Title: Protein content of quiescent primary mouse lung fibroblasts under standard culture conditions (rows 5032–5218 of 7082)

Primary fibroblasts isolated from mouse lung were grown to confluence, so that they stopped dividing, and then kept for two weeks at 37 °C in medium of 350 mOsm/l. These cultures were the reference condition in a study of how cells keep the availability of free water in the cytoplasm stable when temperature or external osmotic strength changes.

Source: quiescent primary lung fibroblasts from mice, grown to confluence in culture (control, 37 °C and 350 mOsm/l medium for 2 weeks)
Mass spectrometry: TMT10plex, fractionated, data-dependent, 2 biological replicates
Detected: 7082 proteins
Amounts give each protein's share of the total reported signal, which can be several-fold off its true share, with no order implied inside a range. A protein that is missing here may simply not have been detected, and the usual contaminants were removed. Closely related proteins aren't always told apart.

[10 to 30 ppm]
gene_name	description
1810009N02Rik	Uncharacterized protein
Aarsd1	Alanyl-tRNA editing protein Aarsd1
Acan	Aggrecan core protein
Adam22	Disintegrin and metalloproteinase domain-containing protein 22
Adamts16	A disintegrin and metalloproteinase with thrombospondin motifs 16
Adck5	Uncharacterized aarF domain-containing protein kinase 5
Afg2b	AAA+ ATPase domain-containing protein
Aida	Axin interactor, dorsalization-associated protein
Airim	AFG2-interacting ribosome maturation factor
Alg9	Alpha-1,2-mannosyltransferase ALG9
Anapc7	Anaphase-promoting complex subunit 7
Ankrd26	Ankyrin repeat domain-containing protein 26
Apbb1	Amyloid beta precursor protein binding family B member 1
Apoe	Apolipoprotein E
Arid2	AT-rich interactive domain-containing protein 2
Arid4a	AT-rich interactive domain-containing protein 4A
Arid4b	AT-rich interactive domain-containing protein 4B
Arl5a	ADP-ribosylation factor-like protein 5A
Atg2a	Autophagy-related protein 2 homolog A
Atp8	ATP synthase protein 8
Bad	Bcl2-associated agonist of cell death
Bcl9l	B-cell CLL/lymphoma 9-like protein
Bnip3	BCL2/adenovirus E1B 19 kDa protein-interacting protein 3
Borcs7	BLOC-1-related complex subunit 7
C9orf72	Guanine nucleotide exchange factor C9orf72 homolog
Cadm4	Cell adhesion molecule 4
Ccdc51	Mitochondrial potassium channel
Cd248	Endosialin
Cep43	Centrosomal protein 43
Cep97	Centrosomal protein of 97 kDa
Ckm	Creatine kinase M-type
Clmp	CXADR-like membrane protein
Crybg3	Beta-gamma crystallin domain containing 3
Dapp1	Dual adapter for phosphotyrosine and 3-phosphotyrosine and 3-phosphoinositide
Dennd2a	DENN domain-containing protein 2A
Dkk3	Dickkopf-related protein 3
Dnmbp	Dynamin-binding protein
Dock8	Dedicator of cytokinesis protein 8
Elmo1	Engulfment and cell motility protein 1
Elovl1	Very long chain fatty acid elongase 1
Elp3	Elongator complex protein 3
Emc4	ER membrane protein complex subunit 4
Emg1	Ribosomal RNA small subunit methyltransferase NEP1
Fam117b	Protein FAM117B
Fam118a	Protein FAM118A
Fam83h	Protein FAM83H
Fem1b	Protein fem-1 homolog B
Fgfr1op2	FGFR1 oncogene partner 2 homolog
Focad	Focadhesin
Fstl3	Follistatin-related protein 3
Fzd1	Frizzled-1
Gemin4	Gem (Nuclear organelle) associated protein 4
Ggh	Gamma-glutamyl hydrolase
Gm45208	PRA1 family protein
Gnb4	Guanine nucleotide-binding protein subunit beta-4
Gng12	Guanine nucleotide-binding protein G(I)/G(S)/G(O) subunit gamma-12
Gon7	EKC/KEOPS complex subunit GON7
Gpaa1	GPI-anchor transamidase component GPAA1
Gstk1	Glutathione S-transferase kappa 1
Gtf3c5	General transcription factor 3C polypeptide 5
Hsf1	Heat shock factor protein 1
Hypk	Huntingtin-interacting protein K
Inpp5b	Type II inositol 1,4,5-trisphosphate 5-phosphatase
Ints14	Integrator complex subunit 14
Iqgap2	Ras GTPase-activating-like protein IQGAP2
Irak3	Interleukin-1 receptor-associated kinase 3
Itpr2	Inositol 1,4,5-trisphosphate-gated calcium channel ITPR2
Kdelr3	ER lumen protein-retaining receptor 3
Khdrbs3	KH domain-containing, RNA-binding, signal transduction-associated protein 3
Kiaa2013	Uncharacterized protein KIAA2013
Klhl25	Kelch-like protein 25
Lamtor1	Ragulator complex protein LAMTOR1
Limd2	LIM domain-containing protein 2
Lsm14b	Protein LSM14 homolog B
Lsm3	U6 snRNA-associated Sm-like protein LSm3
Lzts2	Leucine zipper putative tumor suppressor 2
Man1a1	Mannosyl-oligosaccharide 1,2-alpha-mannosidase IA
Map3k3	Mitogen-activated protein kinase kinase kinase 3
Max	Protein max
Med10	Mediator of RNA polymerase II transcription subunit 10
Mettl16	RNA N(6)-adenosine-methyltransferase METTL16
Mgmt	Methylated-DNA--protein-cysteine methyltransferase
Mindy3	Ubiquitin carboxyl-terminal hydrolase MINDY-3
Mlf2	Myeloid leukemia factor 2
Morc2a	ATPase MORC2A
Morc3	MORC family CW-type zinc finger protein 3
Mphosph6	M-phase phosphoprotein 6
Mrfap1	MORF4 family-associated protein 1
Mrpl43	Large ribosomal subunit protein mL43
Mrps21	Small ribosomal subunit protein bS21m
Mst1r	Macrophage-stimulating protein receptor
Mt1	Metallothionein-1
Mzt2	Mitotic-spindle organizing protein 2
Naa10/Naa11	N-alpha-acetyltransferase 10
Nacc1	Nucleus accumbens-associated protein 1
Ncaph	Condensin complex subunit 2
Ndufaf3	NADH dehydrogenase [ubiquinone] 1 alpha subcomplex assembly factor 3
Ndufaf5	Arginine-hydroxylase NDUFAF5, mitochondrial
Ndufb7	NADH dehydrogenase [ubiquinone] 1 beta subcomplex subunit 7
Nfat5	Nuclear factor of activated T-cells 5
Ngf	Beta-nerve growth factor
Nrip2	Nuclear receptor-interacting protein 2
Obsl1	Obscurin-like protein 1
Ofd1	Centriole and centriolar satellite protein OFD1
Otulin	Ubiquitin thioesterase otulin
Pcdhb17	Protocadherin-betaQ
Pcf11	Pre-mRNA cleavage complex 2 protein Pcf11
Pdgfc	Platelet-derived growth factor C
Pfkfb2	6-phosphofructo-2-kinase/fructose-2,6-bisphosphatase 2
Phf8	Histone lysine demethylase PHF8
Pikfyve	1-phosphatidylinositol 3-phosphate 5-kinase
Pip4k2a	Phosphatidylinositol 5-phosphate 4-kinase type-2 alpha
Plekha3	Pleckstrin homology domain-containing family A member 3
Plekhb2	Pleckstrin homology domain-containing family B member 2
Pogz	Pogo transposable element with ZNF domain
Polr2l	DNA-directed RNA polymerases I, II, and III subunit RPABC5
Pop1	Processing of 1, ribonuclease P/MRP family, (S. cerevisiae)
Ppil2	RING-type E3 ubiquitin-protein ligase PPIL2
Ppp1r3d	Protein phosphatase 1 regulatory subunit
Ppp2r5c	Serine/threonine-protein phosphatase 2A 56 kDa regulatory subunit gamma isoform
Pptc7	Protein phosphatase PTC7 homolog
Psme4	Proteasome activator complex subunit 4
Ptpn21	Tyrosine-protein phosphatase non-receptor type 21
Q80X32	UPF0461 protein C5orf24 homolog
Q9D7E4	UPF0449 protein C19orf25 homolog
Qtrt1	Queuine tRNA-ribosyltransferase catalytic subunit 1
R3hcc1l	Coiled-coil domain-containing protein R3HCC1L
Rabepk	Rab9 effector protein with kelch motifs
Rbm33	RNA-binding protein 33
Reep1	Receptor expression-enhancing protein 1
Rel	Proto-oncogene c-Rel
Rere	Arginine-glutamic acid dipeptide repeats protein
Rilpl2	RILP-like protein 2
Rit1	GTP-binding protein Rit1
Rnf7	RING-box protein 2
Rpp40	Ribonuclease P protein subunit p40
Rtl8b	CAAX box 1 homolog A (Human)
Serf2	Small EDRK-rich factor 2
Sfr1	Swi5-dependent recombination DNA repair protein 1 homolog
Slc35a4	
Smarcd1	SWI/SNF-related matrix-associated actin-dependent regulator of chromatin subfamily D member 1
Snx15	Sorting nexin-15
Snx17	Sorting nexin-17
Snx33	Sorting nexin-33
Surf1	Surfeit locus protein 1
Taco1	Translational activator of cytochrome c oxidase 1
Taf5	Transcription initiation factor TFIID subunit 5
Tatdn2	TatD DNase domain containing 2
Thbs4	Thrombospondin-4
Tma7	Translation machinery-associated protein 7
Tmem167b	Protein kish-B
Tmem176b	Transmembrane protein 176B
Tmem38b	Trimeric intracellular cation channel type B
Tmem59	Transmembrane protein 59
Tnfaip6	Tumor necrosis factor-inducible gene 6 protein
Traf3	TNF receptor-associated factor 3
Tram1	Translocating chain-associated membrane protein 1
Trim16	Tripartite motif-containing protein 16
Trim33	E3 ubiquitin-protein ligase TRIM33
Trit1	tRNA dimethylallyltransferase
Trmt1	tRNA (guanine(26)-N(2))-dimethyltransferase
Tspan6	Tetraspanin-6
Txndc11	Thioredoxin domain-containing protein 11
Ubald2	UBA-like domain-containing protein 2
Ubl3	Ubiquitin-like protein 3
Ugt1a6	UDP-glucuronosyltransferase 1A6
Unk	RING finger protein unkempt homolog
Urgcp	Up-regulator of cell proliferation
Usp34	Ubiquitin carboxyl-terminal hydrolase 34
Vps39	Vam6/Vps39-like protein
Wars2	Tryptophan--tRNA ligase, mitochondrial
Wdr13	WD repeat-containing protein 13
Wwtr1	WW domain-containing transcription regulator protein 1
Xpo4	Exportin-4
Yars2	Tyrosine--tRNA ligase, mitochondrial
Yeats4	YEATS domain-containing protein 4
Yrdc	Threonylcarbamoyl-AMP synthase
Ythdc2	3'-5' RNA helicase YTHDC2
Zbtb20	Zinc finger and BTB domain-containing protein 20
Zc3h7a	Zinc finger CCCH type containing 7 A
Zdhhc6	Palmitoyltransferase ZDHHC6
Zdhhc8	Palmitoyltransferase ZDHHC8
Znf512	Zinc finger protein 512
Znf516	Zinc finger protein 516
Znf609	Zinc finger protein 609
Znf687	Zinc finger protein 687
Znf706	Zinc finger protein 706